Chromatin-associated proteins captured by RUNX1 versus control IgG ChIP-SICAP in human MUTZ-3 acute myeloid leukemia cells

MUTZ-3 is a human acute myeloid leukemia cell line with a 3q rearrangement. In such lines the GATA2 distal hematopoietic enhancer is relocated next to EVI1 (MECOM), where it acts as a super-enhancer that drives EVI1 overexpression. RUNX1, a core-binding-factor transcription factor, binds this enhancer. To find proteins sitting on chromatin with RUNX1, formaldehyde-fixed and sheared chromatin was immunoprecipitated with an anti-RUNX1 antibody or a non-specific IgG, the co-purified DNA was biotinylated, and the proteins bound to it were captured on streptavidin beads for mass spectrometry (ChIP-SICAP).

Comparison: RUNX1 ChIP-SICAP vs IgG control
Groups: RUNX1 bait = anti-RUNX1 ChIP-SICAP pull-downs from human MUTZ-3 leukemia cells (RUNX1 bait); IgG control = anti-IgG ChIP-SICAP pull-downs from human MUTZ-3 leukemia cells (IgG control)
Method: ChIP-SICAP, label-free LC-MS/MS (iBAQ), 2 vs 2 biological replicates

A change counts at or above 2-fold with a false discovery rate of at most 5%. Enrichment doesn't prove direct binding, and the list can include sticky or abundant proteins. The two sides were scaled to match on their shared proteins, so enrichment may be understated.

Of 90 proteins compared, 11 were enriched.

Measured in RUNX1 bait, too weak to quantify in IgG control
CBFA2T3, Protein CBFA2T3 [O75081] — 2/2 replicates
PES1, Pescadillo homolog [O00541] — 2/2 replicates
H1-10, Histone H1.10 [Q92522] — 2/2 replicates
NOP56, Nucleolar protein 56 [O00567] — 2/2 replicates
SRSF1, Serine/arginine-rich splicing factor 1 [Q07955] — 2/2 replicates
SAFB, Scaffold attachment factor B1 [Q15424] — 2/2 replicates
RBMX/RBMXL1, RNA-binding motif protein, X chromosome [P38159] — 2/2 replicates
NOP58, Nucleolar protein 58 [Q9Y2X3] — 2/2 replicates
RPL17, Large ribosomal subunit protein uL22 [P18621] — 2/2 replicates
HNRNPR, Heterogeneous nuclear ribonucleoprotein R [O43390] — 2/2 replicates
RUNX1, Runt-related transcription factor 1 [Q01196] — 2/2 replicates

The bait itself was detected only in the RUNX1 pull-downs, and so was CBFA2T3 (MTG16), an ETO-family corepressor known to assemble with RUNX1-containing complexes. Most of the other proteins captured only with RUNX1 are abundant nucleolar, splicing and ribosomal proteins, which commonly co-purify in chromatin pull-downs and may not be specific partners. Because every protein listed was absent from the IgG controls, this list rests largely on detection versus non-detection.